**Equus caballus SAP domain containing ribonucleoprotein (SARNP) [A0A5F5PZJ1]**

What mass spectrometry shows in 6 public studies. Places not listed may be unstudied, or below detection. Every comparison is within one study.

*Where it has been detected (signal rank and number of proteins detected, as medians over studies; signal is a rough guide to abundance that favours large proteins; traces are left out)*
  endometrium	rank 450 of 2000 (1 study)
  superficial digital flexor tendon	rank 670 of 4600 (1 study)
  deep digital flexor tendon	rank 650 of 3900 (1 study)
  common digital extensor tendon	rank 690 of 3800 (1 study)
  articular cartilage	rank 930 of 3000 (1 study)
  right atrium	rank 1800 of 4800 (1 study)
  left atrium	rank 1600 of 3500 (2 studies, 1300 to 1900)
  right ventricle	rank 1800 of 4600 (1 study)
  myofibroblasts	rank 1600 of 3200 (1 study)
  left ventricle	rank 1900 of 4500 (1 study)